## MGARP (Protein MGARP), Homo sapiens

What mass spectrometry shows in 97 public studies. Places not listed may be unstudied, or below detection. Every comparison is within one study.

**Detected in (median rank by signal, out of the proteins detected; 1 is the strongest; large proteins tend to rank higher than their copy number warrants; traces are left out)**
anterior lens capsule; rank 96 of 5500 (1 study)
adrenal gland; rank 350 of 6300 (3 studies, 340 to 850)
KGN cells; rank 460 of 4100 (3 studies, 360 to 1700)
granulosa cells; rank 500 of 4000 (4 studies, 340 to 1100)
lens; rank 250 of 880 (2 studies, 210 to 290)
adrenal medulla; rank 450 of 2400 (1 study)
retina; rank 750 of 4100 (2 studies, 500 to 1000)
CHLA-266 cells; rank 780 of 2700 (1 study)
valve interstitial cells; rank 1400 of 7600 (1 study)
ECRF24 cells; rank 950 of 3300 (1 study)
hepatic stellate cells; rank 1400 of 6400 (1 study)
SUIT-2.028 cells; rank 810 of 1700 (1 study)
aqueous humor; rank 780 of 1500 (2 studies, 490 to 1100)
cytotrophoblast progenitor cells; rank 1100 of 2900 (1 study)
umbilical vein endothelial cells; rank 1400 of 3500 (2 studies, 930 to 1900)
coronary artery smooth muscle cells; rank 1500 of 3700 (2 studies, 1100 to 2000)
SUIT-2 cells; rank 1400 of 2500 (1 study)
kidney endothelial cells; rank 2600 of 8500 (1 study)
HMEC-1 cells; rank 1600 of 3300 (1 study)
blood outgrowth endothelial cells; rank 2700 of 8300 (1 study)
dental pulp stem cells; rank 2000 of 4400 (1 study)
liver endothelial cells; rank 2900 of 8400 (1 study)
cerebellum; rank 1900 of 3800 (3 studies, 1900 to 2500)
meibomian gland carcinoma cells; rank 2200 of 3800 (1 study)
SGBS preadipocytes; rank 1800 of 2600 (1 study)
fibroblasts (Homo sapiens with Human betaherpesvirus 5); rank 3000 of 6900 (1 study)
HFFF-TERT fibroblasts (Homo sapiens with Human betaherpesvirus 5); rank 3200 of 7800 (1 study)
cardiac endothelial cells; rank 3400 of 8400 (1 study)
brain endothelial cells; rank 3400 of 8500 (1 study)
cardiac fibroblasts; rank 2400 of 3900 (1 study)
NCI-H292 cells; rank 2900 of 6000 (1 study)
aortic endothelial cells; rank 3500 of 8600 (1 study)
lung endothelial cells; rank 3600 of 8500 (1 study)
left atrium; rank 2900 of 5300 (1 study)
dermal fibroblasts; rank 3100 of 5800 (4 studies, 2500 to 4100)
HUVEC; rank 3600 of 7500 (4 studies, 730 to 4800)
HFFF-TERT fibroblasts (Homo sapiens with human cytomegalovirus); rank 3200 of 5800 (1 study)
HEK293T cells; rank 3500 of 6000 (8 studies, middle half 2600 to 3900)
DKFZ-BT66 cells; rank 3500 of 5700 (1 study)
right atrium; rank 3400 of 5300 (1 study)
foreskin fibroblasts; rank 4000 of 7200 (1 study)
iPSC-derived retinal pigment epithelium; rank 4100 of 7600 (1 study)
HEK293 cells; rank 4300 of 7800 (6 studies, 3300 to 6400)
fibroblasts; rank 4100 of 7000 (2 studies, 3300 to 4900)
HFF-1 cells; rank 4300 of 7200 (2 studies, 3700 to 4900)
IMR-90 cells; rank 4900 of 8500 (1 study)
MRC-5 cells; rank 4100 of 5900 (1 study)
HFFF2 cells; rank 4500 of 6700 (1 study)
fibroblasts (Homo sapiens with Murine respirovirus); rank 4800 of 7300 (1 study)
HMC3 cells; rank 5100 of 8100 (2 studies, 4900 to 5300)
293T cells (Homo sapiens with Severe acute respiratory syndrome coronavirus 2); rank 5000 of 7600 (1 study)
293T cells; rank 5300 of 7600 (1 study)
kidney tubular epithelial cells; rank 5900 of 9200 (1 study)
endothelial colony forming cells; rank 5600 of 8300 (1 study)
embryoid bodies; rank 5900 of 9000 (1 study)
HCT116 cells; rank 7500 of 11000 (1 study)

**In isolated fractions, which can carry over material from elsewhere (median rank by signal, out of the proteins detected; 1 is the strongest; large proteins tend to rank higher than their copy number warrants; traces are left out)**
umbilical vein endothelial cells, mitochondria; rank 460 of 2900 (1 study)
retina, lysis buffer extract; rank 610 of 4400 (1 study)
retina, RIPA buffer extract; rank 620 of 4600 (1 study)

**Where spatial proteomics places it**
mitochondrion; Flp-In 293 cells, MRC-5 cells, HFFF2 cells, fibroblasts, HEK293 cells, SGBS adipocytes

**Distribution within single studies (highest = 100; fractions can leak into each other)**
HCC1937 cells 100, BT-549 cells 62, HCC1569 cells 34, HCC1187 cells 30, down to HCC1954 cells 20
MDA-MB-157 cells 100, HCC38 cells 65, HCC1143 cells 16, SUM149PT cells 15, down to T47D cells 7
HCC1937 cells 100, BT-549 cells 23, HCC1599 cells 19, MDA-MB-453 cells 18, down to MDA-MB-468 cells 16
hepatic stellate cells 100

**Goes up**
embryoid body differentiation vs undifferentiated stem cells — embryoid bodies differentiated from human H9 embryonic stem cells vs human H9 embryonic stem cells — 2.6× (n=3)
COX6B1 knockout vs wild type — human HEK293 cells — 2.1× (n=3)
ATP5F1B knockout vs wild type — human HEK293 cells — 2.2× (n=3)
ATPAF1, ATPAF2 and FMC1 triple knockout vs wild type — mitoplasts from human HEK293 cells — 1.6× (n=2)
chronic heat stress 39 °C for 1 day vs 37 °C, wild type — human HEK293T cells — 1.5× (n=3)
cPDS vs untreated — human HEK293T cells — 2.1× (n=5)
Inflachromene (5 days) vs untreated — proliferative early-passage human IMR90 lung fibroblasts — 1.7× (n=3)
DMAG-17 (3 days) vs untreated — proliferative early-passage human IMR90 lung fibroblasts — 1.6× (n=3)
serum starvation (0.01% FBS, 1 day) vs complete medium — proliferative early-passage human IMR90 lung fibroblasts — 2.4× (n=3)
day 17 of differentiation vs day 0 — human induced pluripotent stem cells differentiated into keratinocytes in culture — quantified only in Day 17 (n=5)
passage 0 vs day 17 of differentiation — human induced pluripotent stem cells differentiated into keratinocytes in culture — 4.3× (n=5)
RMC-7977 (168 h) vs DMSO — human PANC-1 pancreatic cancer cells — quantified only in RASi 168 h (n=3)
10 µM TBBPA vs DMSO (8 days) — in vitro differentiated human SGBS adipocytes — 2.4× (n=4)
day 60 vs day 40 — intact dorsal forebrain-enriched telencephalic organoids grown from human H9 embryonic stem cells — 1.9× (n=3)
Sertoli cell only syndrome vs obstructive azoospermia with normal spermatogenesis — formalin-fixed paraffin-embedded testis biopsies from men with azoospermia — 2.7× (n=9)
aging vs control — human WI-38 fibroblast cells — 3.1×

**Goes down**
conversion into adipocyte-like cells vs non-converted fibroblasts — normal human dermal fibroblasts cultured in vitro — quantified only in Fibroblasts (n=6)
embryoid body differentiation vs undifferentiated stem cells — embryoid bodies differentiated from human HS980 embryonic stem cells vs human HS980 embryonic stem cells — 1.4× (n=3)
DMAC1 knockout vs wild type — human HEK293T cells — 2.3× (n=3)
NDUFA8 knockout vs wild type — human HEK293T cells — 1.5× (n=3)
NDUFAF4 knockout vs wild type — human HEK293T cells — 2.2× (n=3)
NDUFS2 knockout vs wild type — human HEK293T cells — 1.8× (n=3)
MG132 vs DMSO in complete medium — human HEK293T cells — 1.7× (n=4)
MG132 vs DMSO in cysteine-free medium — human HEK293T cells — 1.5× (n=4)
HCMV infection (72 h) vs mock, in ZAP knockout cells — human HFF-1 foreskin fibroblasts — 1.6× (n=4)
replicative senescence vs proliferative — human IMR90 lung fibroblasts — 1.5× (n=4)
iPSC 201B7 vs parental dermal fibroblasts — human induced pluripotent stem cells 201B7 vs human dermal fibroblasts HDF1388 in culture — quantified only in Fibroblasts (n=3)
TGF-β for 48 h (samples labelled tgfb_1ug) vs untreated — primary human kidney proximal tubular epithelial cells (hTECs) expanded in culture — 1.3× (n=3)
TGF-β for 48 h (samples labelled tgfb_2ug) vs untreated — primary human kidney proximal tubular epithelial cells (hTECs) expanded in culture — 1.3× (n=3)
A-83-01 vs no inhibitor, both with TGFb — human LX2 hepatic stellate cells — 1.6× (n=3)

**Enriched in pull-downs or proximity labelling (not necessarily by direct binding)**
FLAG-YAP S127A pull-down vs GFP control pull-down — anti-FLAG pull-downs from human umbilical vein endothelial cells (HUVECs) transduced with adenovirus — 2.2× (n=3)
mEGFP-SEC22B pull-down vs mEGFP alone pull-down — GFP-Trap pull-downs from lentivirally transduced human HUVECs — quantified only in SEC22B-GFP (n=3)

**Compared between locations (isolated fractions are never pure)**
immortalized HCMEC/D3 cells vs primary HBMVEC — Homo sapiens — 1.7× higher (n=3)
hepatic stellate cells vs hepatocytes — Homo sapiens — quantified only in Stellate cells (n=3)